Rattus norvegicus Dpys Dihydropyrimidinase [Q63150]

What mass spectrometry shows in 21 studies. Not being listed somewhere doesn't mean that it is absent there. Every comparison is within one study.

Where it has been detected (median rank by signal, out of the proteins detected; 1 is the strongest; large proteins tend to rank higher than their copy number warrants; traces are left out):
  liver  #280 of 3000 (14 studies, middle half 210 to 340)
  primary hepatocytes  #270 of 2200 (1 study)
  kidney  #620 of 4000 (6 studies, 460 to 970)
  kidney tubules  #780 of 5900 (1 study)
  urine  #660 of 1900 (1 study)
  glomerulus  #1900 of 6200 (1 study)

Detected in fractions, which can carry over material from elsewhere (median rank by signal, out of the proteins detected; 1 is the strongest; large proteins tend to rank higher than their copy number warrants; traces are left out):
  primary hepatocytes, culture medium  #100 of 720 (1 study)
  liver, microsomes  #910 of 5400 (1 study)

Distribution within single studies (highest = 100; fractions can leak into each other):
  liver 100, kidney 14, lung 1
  kidney 100

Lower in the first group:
  hippocampus of 8.5-month-old male rats; NHE6 knockout vs wild type: 1.4-fold (n=7)
  lungs of neonatal rats; bronchopulmonary dysplasia model with vehicle vs sham: quantified only in Sham (n=6)

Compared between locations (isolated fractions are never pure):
  Rattus norvegicus; brain vs liver: quantified only in liver (n=3)
  Rattus norvegicus; kidney vs lung: 11-fold higher (n=8, technical repeats)
  Rattus norvegicus; kidney vs liver: 3.8-fold lower (n=3)
  Rattus norvegicus; tubules vs glomeruli, after ex vivo perifusion: 5.1-fold higher (n=3)
  Rattus norvegicus; liver vs brain: quantified only in liver (n=8, technical repeats)
  Rattus norvegicus; lung vs kidney: quantified only in kidney (n=4)
  Rattus norvegicus; testis vs liver, both fresh frozen: quantified only in liver frozen (n=4)
  Rattus norvegicus; testis vs kidney: quantified only in kidney (n=4)
  Rattus norvegicus; testis vs liver: quantified only in liver (n=3)